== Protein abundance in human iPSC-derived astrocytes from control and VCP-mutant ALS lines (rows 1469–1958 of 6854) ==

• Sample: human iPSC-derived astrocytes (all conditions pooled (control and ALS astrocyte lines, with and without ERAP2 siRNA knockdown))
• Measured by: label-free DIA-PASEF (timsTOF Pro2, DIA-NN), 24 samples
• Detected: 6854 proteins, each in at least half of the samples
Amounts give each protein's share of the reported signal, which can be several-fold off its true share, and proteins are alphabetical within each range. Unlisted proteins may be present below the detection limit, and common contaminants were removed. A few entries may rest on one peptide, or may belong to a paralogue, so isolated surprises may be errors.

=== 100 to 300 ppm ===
• ABHD16A
• ABLIM1
• ACIN1
• ACOT13
• ACOX3
• ACTL6A
• AFG3L2
• AGL
• AGPAT1
• AIMP2
• AKT1
• ALDH1L2
• ANK2
• ANKFY1
• ANOS1
• ANP32E
• ANXA11
• AP1S2
• APOO
• ARFGAP2
• ARHGAP17
• ARMC1
• ARMCX3
• ATAT1
• ATG13
• ATP2B4
• ATXN2L
• B3GALT6
• BBS9
• BLVRB
• BROX
• C11orf54
• C2orf72
• CAPZA2
• CAST
• CCDC33
• CD47
• CDC5L
• CDIPT
• CDK4
• CELF2
• CEPT1
• CHMP1B
• CHMP4B
• CHPF
• CMBL
• COL12A1
• COL1A2
• COL4A1
• COL4A2
• COL5A2
• CPVL
• CRIP2
• CTBP1
• CTNNA2
• DCTD
• DDX42
• DENND4A
• DHRS7
• DHX30
• DIABLO
• DKC1
• DLAT
• DNAJC3
• DPM1
• DPP3
• DRG1
• DRG2
• DTYMK
• DYNC1I2
• ECE1
• ECPAS
• EDF1
• EHD3
• EIF2A
• EIF3I
• EIF3J
• EIF3K
• EIF5B
• ENTPD1
• EPHA2
• EXOG
• FADS2
• FAH
• FXR1
• GAPVD1
• GCLM
• GFPT1
• GIGYF2
• GMFB
• GNL1
• GPAA1
• GSK3B
• H1-10
• HIBADH
• HINT2
• HLA-C
• HMGB1
• HMGB3
• HNRNPLL
• HOOK3
• HSPA12A
• HSPA13
• HSPG2
• IDH3A
• IDS
• IGSF3
• IPO4
• IRF2BPL
• ITGA7
• ITGB4
• ITPA
• IVD
• KALRN
• KPNA2
• LCMT1
• LGALS8
• LIMCH1
• LIMS1
• LRP8
• LRRK1
• LSM2
• LSM4
• LZTFL1
• MAN1A1
• MAPK3
• MCM5
• MGST1
• MGST2
• MIA3
• MMAB
• MPI
• MRPL12
• MRPL41
• MRPS23
• MSI1
• MTAP
• MTHFD1L
• MYO1B
• MYO1C
• NAE1
• NAGA
• NCALD
• NCKAP1
• NCLN
• NDRG3
• NDUFV1
• NIPSNAP3A
• NSUN2
• NUCB2
• NUCKS1
• NUDCD2
• NUDT21
• NUP107
• NUP88
• NXN
• OCIAD1
• OSGEP
• PACSIN2
• PAPSS1
• PARVA
• PAXX
• PBDC1
• PCBP4
• PCK2
• PDHA1
• PDIA5
• PFDN1
• PGM2
• PGM5
• PHLDB1
• PICALM
• PIN4
• PIP4K2B
• POLR1A
• PPID
• PPL
• PPM1B
• PPP2R2A
• PPP4R1
• PREP
• PRKCG
• PRMT5
• PRPF31
• PRPF4
• PRPF40A
• PRPSAP2
• PSMF1
• PTGR1
• RAB1C
• RAB23
• RAB2A
• RAB5B
• RAB6B
• RAB9B
• RAI14
• RBBP7
• RBBP9
• RBMX
• RHOC
• RNPEP
• RPA1
• RPA3
• S100B
• SAFB2
• SAMM50
• SDHB
• SF3A1
• SF3A3
• SLC25A11
• SLC27A1
• SMAP1
• SMCR8
• SMPD1
• SNAP23
• SNRPA
• SNX18
• SORT1
• SPNS1
• SRGAP3
• SRP54
• SRPRA
• SRSF10
• SRSF5
• SULF2
• SYNPO
• TAB2
• THRAP3
• THY1
• TIMM44
• TLN2
• TMED5
• TMEM14C
• TOMM22
• TOMM34
• TOMM40
• TOMM70
• TOP1
• TPR
• TRA2A
• TRIM25
• TRMT112
• TSNAX
• TST
• TTF2
• TTLL12
• TTN
• TUBA8
• UBA3
• UBLCP1
• UNC45A
• USP10
• USP13
• VCAN
• VPS25
• VPS28
• WDR77
• YAP1
• YLPM1
• ZC3HAV1
• ZNF326

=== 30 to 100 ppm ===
• AAK1
• ABRAXAS2
• ACACA
• ACOX1
• ACTR10
• ADH7
• ADO
• ADRM1
• AGO1
• AP1G1
• AP3B1
• APP
• ARFGAP1
• ARVCF
• ATP13A1
• ATP2A3
• ATXN10
• BAZ1B
• BTF3
• BTF3L4
• CA2
• CASP3
• CBX1
• CBX5
• CCAR1
• CCDC22
• CCDC6
• CCN2
• CDC42BPB
• CDKN2A
• CERS1
• CHID1
• CHMP1A
• CISD2
• CLIP2
• CLPTM1
• CNOT1
• COL5A1
• COL6A3
• COMT
• CPD
• CRAT
• CSNK2A2
• CSTF2
• CTH
• CTNNBL1
• CXADR
• CZIB
• DCAF7
• DCTPP1
• DDX23
• DDX46
• DEGS1
• DEK
• DENR
• DERL1
• DES
• DFFA
• DHFR
• DLG1
• DNAJC7
• DNM2
• DNM3
• DNPH1
• ELMOD2
• EMC7
• EPB41L2
• ETHE1
• FAF1
• FAM193A
• FDFT1
• FIP1L1
• FRMD7
• FTSJ3
• FYTTD1
• GATM
• GBE1
• GCC1
• GCDH
• GIT1
• GNL2
• GPT2
• GSPT1
• GSPT2
• GTPBP4
• GYS1
• GYS2
• H1-0
• HACD3
• HCFC1
• HLA-B
• HMGCL
• HMOX2
• HPRT1
• HRAS
• HSDL2
• HSP90AA4P
• IARS2
• IFT27
• INTS1
• ITGB8
• KIF2A
• LAMB2
• LAMTOR4
• LARP1
• LDAH
• LRRC40
• LRRC4B
• LSM1
• LSM7
• LUC7L
• LUZP1
• MANF
• MAP3K3
• MAPK8IP3
• MEST
• MICAL1
• MLKL
• MMUT
• MPDU1
• MRPL11
• MRPL17
• MRTO4
• MTX1
• NAT10
• NDUFB10
• NDUFB11
• NEU1
• NIF3L1
• NIT1
• NLN
• NOLC1
• NT5C2
• NTMT1
• OAT
• OSBP
• OXCT1
• PACS1
• PALM
• PARL
• PBRM1
• PCCB
• PDXP
• PHF5A
• PMPCA
• POLR1C
• PPP1CA
• PPP2R5E
• PREB
• PRKAA1
• PRXL2A
• PSMG2
• PTPN1
• PTRH2
• PYCR3
• PYGL
• RAB1B
• RAB21
• RAB30
• RAB31
• RAC3
• RAD18
• RAD50
• RAE1
• RBBP4
• RBM12
• RECQL
• RHOG
• RHPN1
• RPS26
• RTCA
• RUFY1
• SART3
• SCO1
• SEC14L2
• SEC63
• SEL1L
• SELENOF
• SH3GLB2
• SLC16A1
• SLC1A5
• SLC39A10
• SNRPA1
• SNX27
• SNX5
• SON
• SORD
• SPAG9
• SPCS3
• STAM2
• STAT2
• SUCLG2
• SUMO1
• SUN2
• SZT2
• TANGO2
• TARBP1
• TBCD
• TBL3
• TCERG1
• TGFB1I1
• TGFB2
• THOP1
• THYN1
• TIGAR
• TJP1
• TM9SF1
• TMED1
• TMEM132A
• TNPO3
• TOP2B
• TOR1A
• TOR1AIP2
• TPP2
• TTC1
• UBAP1
• UBE4A
• UMPS
• USP47
• USP8
• VPS16
• VPS37B
• VPS4B
• WASHC3
• WASL
• WBP11
• WDR61
• ZFPL1
• ZMPSTE24